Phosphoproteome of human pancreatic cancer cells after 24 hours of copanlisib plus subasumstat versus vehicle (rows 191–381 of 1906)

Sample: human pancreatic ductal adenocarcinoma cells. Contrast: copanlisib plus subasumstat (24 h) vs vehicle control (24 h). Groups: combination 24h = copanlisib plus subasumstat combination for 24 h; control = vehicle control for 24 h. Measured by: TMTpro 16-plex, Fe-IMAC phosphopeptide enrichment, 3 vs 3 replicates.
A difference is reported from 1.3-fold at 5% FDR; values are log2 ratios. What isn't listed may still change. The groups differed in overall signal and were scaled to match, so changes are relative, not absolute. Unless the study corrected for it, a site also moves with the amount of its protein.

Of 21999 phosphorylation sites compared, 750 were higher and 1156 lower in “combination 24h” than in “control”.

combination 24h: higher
Gene	Site	Accession	Name	Log2 fold change
BCORL1	S1470	Q5H9F3	BCL-6 corepressor-like protein 1	+1.4
KANSL3	S515	Q9P2N6	KAT8 regulatory NSL complex subunit 3	+1.4
SYTL4	S221	Q96C24	Synaptotagmin-like protein 4	+1.4
HSPB1	S98	P04792	Heat shock protein beta-1	+1.4
TMEM154	S174	Q6P9G4	Transmembrane protein 154	+1.4
FAM73A	S115	A0A2R8YFQ8	Protein FAM73A	+1.4
CIZ1	T567	Q9ULV3	Cip1-interacting zinc finger protein	+1.4
TUBA1C	T334	Q9BQE3	Tubulin alpha-1C chain	+1.4
CIZ1	T244	Q9ULV3	Cip1-interacting zinc finger protein	+1.4
TMPO	S159	P42167	Lamina-associated polypeptide 2, isoforms beta/gamma	+1.3
KIAA1468	S170	A0A2R8Y566	LisH domain and HEAT repeat-containing protein KIAA1468	+1.3
HNRNPM	T665	P52272	Heterogeneous nuclear ribonucleoprotein M	+1.3
HNRNPA2B1	T140	P22626	Heterogeneous nuclear ribonucleoproteins A2/B1	+1.3
CDK13	T1058	Q14004	Cyclin-dependent kinase 13	+1.3
YEATS2	S157	Q9ULM3	YEATS domain-containing protein 2	+1.3
XPO5	S401	Q9HAV4	Exportin-5	+1.3
APP	S441	P05067	Amyloid-beta precursor protein	+1.3
KRT8	S291	P05787	Keratin, type II cytoskeletal 8	+1.3
RBM27	T447	Q9P2N5	RNA-binding protein 27	+1.3
INTS1	S104	Q8N201	Integrator complex subunit 1	+1.3
EIF2AK2	S438	P19525	Interferon-induced, double-stranded RNA-activated protein kinase	+1.3
CLCN5	S67	P51795	H(+)/Cl(-) exchange transporter 5	+1.3
NCL	S580	P19338	Nucleolin	+1.3
RPRD2	S909	Q5VT52	Regulation of nuclear pre-mRNA domain-containing protein 2	+1.3
KMT2D	S1834	O14686	Histone-lysine N-methyltransferase 2D	+1.3
PABPC4	S319	Q13310	Polyadenylate-binding protein 4	+1.3
DOP1B	S650	Q9Y3R5	Protein DOP1B	+1.3
TRPM7	T555	Q96QT4	Transient receptor potential cation channel subfamily M member 7	+1.3
FASN	T827 and/or S831	P49327	Fatty acid synthase	+1.3
ZZZ3	S89	Q8IYH5	ZZ-type zinc finger-containing protein 3	+1.3
PABPC4	S322	Q13310	Polyadenylate-binding protein 4	+1.3
CORO7-PAM16	S462	A0A0A6YYL4	Coronin	+1.3
PABPC4	S206	Q13310	Polyadenylate-binding protein 4	+1.3
GPAT4	S136	Q86UL3	Glycerol-3-phosphate acyltransferase 4	+1.3
TUBB4B	S172	P68371	Tubulin beta-4B chain	+1.3
KAT14	S285	Q9H8E8	Cysteine-rich protein 2-binding protein	+1.3
HSPB1	S86	P04792	Heat shock protein beta-1	+1.3
KRT8	S253	P05787	Keratin, type II cytoskeletal 8	+1.3
RBL2	S1112	Q08999	Retinoblastoma-like protein 2	+1.3
ST7	S386	Q9NRC1	Suppressor of tumorigenicity 7 protein	+1.3
HSPB1	S199	P04792	Heat shock protein beta-1	+1.3
NUMA1	S395	Q14980	Nuclear mitotic apparatus protein 1	+1.3
TRPM7	S1513	Q96QT4	Transient receptor potential cation channel subfamily M member 7	+1.3
ABCF3	S308	Q9NUQ8	ATP-binding cassette sub-family F member 3	+1.2
ATAD1	S322	Q8NBU5	Outer mitochondrial transmembrane helix translocase	+1.2
AHNAK	T5824	Q09666	Neuroblast differentiation-associated protein AHNAK	+1.2
CLASP2	S389	O75122	CLIP-associating protein 2	+1.2
TP53BP1	T670	Q12888	TP53-binding protein 1	+1.2
KRT8	S34	P05787	Keratin, type II cytoskeletal 8	+1.2
KRT18	S23	P05783	Keratin, type I cytoskeletal 18	+1.2
EP400	T1726	Q96L91	E1A-binding protein p400	+1.2
PDHA1	S300	P08559	Pyruvate dehydrogenase E1 component subunit alpha, somatic form, mitochondrial	+1.2
CIZ1	T225	Q9ULV3	Cip1-interacting zinc finger protein	+1.2
FNIP1	S99	Q8TF40	Folliculin-interacting protein 1	+1.2
TMCC3	S216	Q9ULS5	Transmembrane and coiled-coil domain protein 3	+1.2
LARP4B	S169	Q92615	La-related protein 4B	+1.2
SLC49A4	S26	Q96SL1	Solute carrier family 49 member 4	+1.2
BNIP3L	S164	O60238	BCL2/adenovirus E1B 19 kDa protein-interacting protein 3-like	+1.2
HNRNPH1	S54	P31943	Heterogeneous nuclear ribonucleoprotein H	+1.2
MED13L	S1071	Q71F56	Mediator of RNA polymerase II transcription subunit 13-like	+1.2
TUBA1C	T41	Q9BQE3	Tubulin alpha-1C chain	+1.2
SYNGR2	S3	O43760	Synaptogyrin-2	+1.2
TMX4	S259	Q9H1E5	Thioredoxin-related transmembrane protein 4	+1.2
SMCHD1	S38	A6NHR9	Structural maintenance of chromosomes flexible hinge domain-containing protein 1	+1.2
KRT18	S18	P05783	Keratin, type I cytoskeletal 18	+1.2
TUBB4B	S75	P68371	Tubulin beta-4B chain	+1.2
PCBP2	S111	Q15366	Poly(rC)-binding protein 2	+1.2
ARLN	S34	Q8WVX3	Sarcoplasmic/endoplasmic reticulum calcium ATPase regulator ARLN	+1.2
SLC38A2	S19	Q96QD8	Sodium-coupled neutral amino acid symporter 2	+1.2
GTSE1	S322	Q9NYZ3	G2 and S phase-expressed protein 1	+1.2
KRT8	S478	P05787	Keratin, type II cytoskeletal 8	+1.2
ARMCX3	S72	Q9UH62	Armadillo repeat-containing X-linked protein 3	+1.2
GATM	S38	P50440	Glycine amidinotransferase, mitochondrial	+1.2
SDF4	T193	Q9BRK5	45 kDa calcium-binding protein	+1.2
PBXIP1	T152	Q96AQ6	Pre-B-cell leukemia transcription factor-interacting protein 1	+1.2
TXNIP	S361	Q9H3M7	Thioredoxin-interacting protein	+1.2
ZBTB38	S244	Q8NAP3	Zinc finger and BTB domain-containing protein 38	+1.2
CIZ1	S264	Q9ULV3	Cip1-interacting zinc finger protein	+1.2
HMCES	T5	Q96FZ2	Abasic site processing protein HMCES	+1.2
ZNF609	S1285	O15014	Zinc finger protein 609	+1.2
IGF2BP3	S481	O00425	Insulin-like growth factor 2 mRNA-binding protein 3	+1.2
KRT8	S247	P05787	Keratin, type II cytoskeletal 8	+1.2
SQSTM1	S365	Q13501	Sequestosome-1	+1.2
ZNF280C	S76	Q8ND82	Zinc finger protein 280C	+1.2
SLC20A1	S265	Q8WUM9	Sodium-dependent phosphate transporter 1	+1.2
PMS2	T285	P54278	Mismatch repair endonuclease PMS2	+1.2
RNF169	S339	Q8NCN4	E3 ubiquitin-protein ligase RNF169	+1.1
CEP68	S478	Q76N32	Centrosomal protein of 68 kDa	+1.1
KRT8	S477	P05787	Keratin, type II cytoskeletal 8	+1.1
GTF2F1	S433	P35269	General transcription factor IIF subunit 1	+1.1
TMX4	S251	Q9H1E5	Thioredoxin-related transmembrane protein 4	+1.1
TMPO	S158	P42167	Lamina-associated polypeptide 2, isoforms beta/gamma	+1.1
PABPC1	S315	P11940	Polyadenylate-binding protein 1	+1.1
ZNF397	S182	Q8NF99	Zinc finger protein 397	+1.1
IL13RA1	S415	P78552	Interleukin-13 receptor subunit alpha-1	+1.1

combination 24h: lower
Gene name	Residue	Accession	Protein	Log2 fold change
ZDHHC5	Y533	Q9C0B5	Palmitoyltransferase ZDHHC5	-1.5
TACC1	S465	O75410	Transforming acidic coiled-coil-containing protein 1	-1.5
BUB1B	S1043	O60566	Mitotic checkpoint serine/threonine-protein kinase BUB1 beta	-1.5
HNRNPA1	S199	P09651	Heterogeneous nuclear ribonucleoprotein A1	-1.5
ATAD2	S337	Q6PL18	ATPase family AAA domain-containing protein 2	-1.5
MYO18A	T228	Q92614	Unconventional myosin-XVIIIa	-1.5
USP36	S513	Q9P275	Ubiquitin carboxyl-terminal hydrolase 36	-1.5
NECAP1	S140	Q8NC96	Adaptin ear-binding coat-associated protein 1	-1.5
UHRF1	S393	Q96T88	E3 ubiquitin-protein ligase UHRF1	-1.5
POLR1G	S285	O15446	DNA-directed RNA polymerase I subunit RPA34	-1.5
SPDL1	S555	Q96EA4	Protein Spindly	-1.5
CDT1	S45	Q9H211	DNA replication factor Cdt1	-1.5
TLN1	S423	Q9Y490	Talin-1	-1.5
NUP50	T246	Q9UKX7	Nuclear pore complex protein Nup50	-1.5
APTX	S135	Q7Z2E3	Aprataxin	-1.5
ARHGAP11A	S675	Q6P4F7	Rho GTPase-activating protein 11A	-1.5
RICTOR	S1591	Q6R327	Rapamycin-insensitive companion of mTOR	-1.5
MKI67	S2952	P46013	Proliferation marker protein Ki-67	-1.5
DNTTIP2	S49	Q5QJE6	Deoxynucleotidyltransferase terminal-interacting protein 2	-1.5
RNF169	T391	Q8NCN4	E3 ubiquitin-protein ligase RNF169	-1.5
H1-3	T18	P16402	Histone H1.3	-1.5
SUN1	S138	O94901	SUN domain-containing protein 1	-1.5
TRIP12	S1073	A0A6Q8PHK0	E3 ubiquitin-protein ligase TRIP12	-1.5
DDX17	S676	Q92841	Probable ATP-dependent RNA helicase DDX17	-1.5
UTP14A	T541	Q9BVJ6	U3 small nucleolar RNA-associated protein 14 homolog A	-1.5
EIF4B	S424	P23588	Eukaryotic translation initiation factor 4B	-1.5
ATAD2B	S1294	Q9ULI0	ATPase family AAA domain-containing protein 2B	-1.5
CDCA2	S309	Q69YH5	Cell division cycle-associated protein 2	-1.4
GPRIN1	T120	Q7Z2K8	G protein-regulated inducer of neurite outgrowth 1	-1.4
CNOT3	S299	O75175	CCR4-NOT transcription complex subunit 3	-1.4
BAIAP2L1	Y274	Q9UHR4	BAR/IMD domain-containing adapter protein 2-like 1	-1.4
MPHOSPH9	S937	Q99550	M-phase phosphoprotein 9	-1.4
ERBIN	S857	Q96RT1	Erbin	-1.4
MYO9A	S1230	B2RTY4	Unconventional myosin-IXa	-1.4
KAT6A	S812	Q92794	Histone acetyltransferase KAT6A	-1.4
SON	S1570	P18583	Protein SON	-1.4
DDX21	S71	Q9NR30	Nucleolar RNA helicase 2	-1.4
C2CD5	S293	Q86YS7	C2 domain-containing protein 5	-1.4
ORC1	S273	Q13415	Origin recognition complex subunit 1	-1.4
CHAF1B	S428	Q13112	Chromatin assembly factor 1 subunit B	-1.4
MKI67	T1923	P46013	Proliferation marker protein Ki-67	-1.4
MBOAT2	T474	Q6ZWT7	Membrane-bound glycerophospholipid O-acyltransferase 2	-1.4
WIZ	S1127	O95785	WIZ zinc finger	-1.4
POM121	T497	Q96HA1	Nuclear envelope pore membrane protein POM 121	-1.4
MKI67	S1740	P46013	Proliferation marker protein Ki-67	-1.4
PIP5K1A	S458	Q99755	Phosphatidylinositol 4-phosphate 5-kinase type-1 alpha	-1.4
PRPF3	S176	O43395	U4/U6 small nuclear ribonucleoprotein Prp3	-1.4
ATAD2	S342	Q6PL18	ATPase family AAA domain-containing protein 2	-1.4
FOXK1	S223	P85037	Forkhead box protein K1	-1.4
RANBP2	S2276	P49792	E3 SUMO-protein ligase RanBP2	-1.4
MIS18BP1	S142	Q6P0N0	Mis18-binding protein 1	-1.4
ESCO2	S244	Q56NI9	N-acetyltransferase ESCO2	-1.4
SCAF11	S588	Q99590	Protein SCAF11	-1.4
CACTIN	T162	Q8WUQ7	Splicing factor Cactin	-1.4
LIMA1	S726	Q9UHB6	LIM domain and actin-binding protein 1	-1.4
CAD	S1859	P27708	CAD protein	-1.4
NVL	S191	O15381	Nuclear valosin-containing protein-like	-1.4
STX7	S129	O15400	Syntaxin-7	-1.4
NOPCHAP1	S178	Q8N5I9	NOP protein chaperone 1	-1.4
CLSPN	S75	Q9HAW4	Claspin	-1.4
BCOR	S1405	Q6W2J9	BCL-6 corepressor	-1.4
RPP38	S235	P78345	Ribonuclease P protein subunit p38	-1.4
MYBBP1A	S1290	Q9BQG0	Myb-binding protein 1A	-1.4
BAZ1B	S204	Q9UIG0	Tyrosine-protein kinase BAZ1B	-1.4
OSBPL3	S425	Q9H4L5	Oxysterol-binding protein-related protein 3	-1.4
PKMYT1	T455	Q99640	Membrane-associated tyrosine- and threonine-specific cdc2-inhibitory kinase	-1.4
IFRD2	S29	Q12894	Interferon-related developmental regulator 2	-1.4
RIF1	S1454	Q5UIP0	Telomere-associated protein RIF1	-1.4
CTDSPL2	S51	Q05D32	CTD small phosphatase-like protein 2	-1.3
ZNF668	S387	Q96K58	Zinc finger protein 668	-1.3
SLAIN2	S147	Q9P270	SLAIN motif-containing protein 2	-1.3
NOL8	S662	Q76FK4	Nucleolar protein 8	-1.3
CDCA2	S756	Q69YH5	Cell division cycle-associated protein 2	-1.3
ZNF644	T165	Q9H582	Zinc finger protein 644	-1.3
CLCC1	S532	Q96S66	Chloride channel CLIC-like protein 1	-1.3
SLF2	S109	Q8IX21	SMC5-SMC6 complex localization factor protein 2	-1.3
CDCA7L	T129	Q96GN5	Cell division cycle-associated 7-like protein	-1.3
RANBP2	T2613	P49792	E3 SUMO-protein ligase RanBP2	-1.3
RANGAP1	S442	P46060	Ran GTPase-activating protein 1	-1.3
RRP36	S73	Q96EU6	Ribosomal RNA processing protein 36 homolog	-1.3
MTFR1	S290	Q15390	Mitochondrial fission regulator 1	-1.3
BUB1	S593	O43683	Mitotic checkpoint serine/threonine-protein kinase BUB1	-1.3
DDX46	S928	Q7L014	Probable ATP-dependent RNA helicase DDX46	-1.3
ESCO2	S75	Q56NI9	N-acetyltransferase ESCO2	-1.3
MICAL3	S1321	Q7RTP6	[F-actin]-monooxygenase MICAL3	-1.3
RSL1D1	S396	O76021	Ribosomal L1 domain-containing protein 1	-1.3
ANKRD17	S1709	O75179	Ankyrin repeat domain-containing protein 17	-1.3
SERBP1	S197	Q8NC51	SERPINE1 mRNA-binding protein 1	-1.3
LIMA1	S362	Q9UHB6	LIM domain and actin-binding protein 1	-1.3
SLC2A12	S244	Q8TD20	Solute carrier family 2, facilitated glucose transporter member 12	-1.3
ATF6	T166	P18850	Cyclic AMP-dependent transcription factor ATF-6 alpha	-1.3
SCD	S203	O00767	Stearoyl-CoA desaturase	-1.3
MKI67	T2333	P46013	Proliferation marker protein Ki-67	-1.3
MKNK2	S74	Q9HBH9	MAP kinase-interacting serine/threonine-protein kinase 2	-1.3
ZNF286A	S41	Q9HBT8	Zinc finger protein 286A	-1.3
MKI67	S1048	P46013	Proliferation marker protein Ki-67	-1.3